## Large ribosomal subunit protein uL22 (rplV) in Pseudomonas aeruginosa

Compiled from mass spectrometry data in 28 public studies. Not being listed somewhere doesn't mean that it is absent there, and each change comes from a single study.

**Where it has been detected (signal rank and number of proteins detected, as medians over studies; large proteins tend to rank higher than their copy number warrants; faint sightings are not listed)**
* cultured cells (Pseudomonas aeruginosa with Pseudomonas phage WCHPA-P1); no. 8 of 3400 (1 study)
* intracellular in epithelial cells (Pseudomonas aeruginosa with Homo sapiens); no. 34 of 4200 (1 study)
* cultured cells (Pseudomonas aeruginosa with Pseudomonas phage phiKZ); no. 32 of 3000 (2 studies, 5 to 58)
* cultured cells; no. 100 of 2400 (19 studies, middle half 70 to 140)
* pellicle biofilm; no. 760 of 1800 (1 study)

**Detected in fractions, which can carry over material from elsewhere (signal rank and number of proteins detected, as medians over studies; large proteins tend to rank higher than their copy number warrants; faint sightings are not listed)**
* cultured cells, soluble fraction; no. 19 of 2200 (1 study)
* cultured cells, membranes; no. 39 of 2000 (2 studies, 33 to 45)
* cultured cells, extracellular vesicles; no. 110 of 1500 (2 studies, 79 to 140)
* cultured cells, polyphosphate granule-enriched pellet; no. 150 of 720 (1 study)

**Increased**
* SsoPox W263I lactonase vs inactive SsoPox 5A8, in Pseudomonas aeruginosa PA14 cultures: 2.2x (n=4)
* nutrient-replete growth vs 48 h nitrogen starvation, in Pseudomonas aeruginosa UCBPP-PA14 cells in MOPS minimal medium: 4.1x (n=4)
* 10 µM D3 vs DMSO, in Pseudomonas aeruginosa PAO1 cells: 1.5x (n=4)

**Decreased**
* 6 h vs 1 h of growth, in Pseudomonas aeruginosa PA14 liquid cultures: 2x (n=4)
* 10 h vs 1 h of growth, in Pseudomonas aeruginosa PA14 liquid cultures: 2.1x (n=4)

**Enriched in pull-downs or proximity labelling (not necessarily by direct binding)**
* heme probe IW02 vs DMSO, in probe-labelled, biotin-enriched proteins from Pseudomonas aeruginosa PAO1 cells: 2.3x (n=4)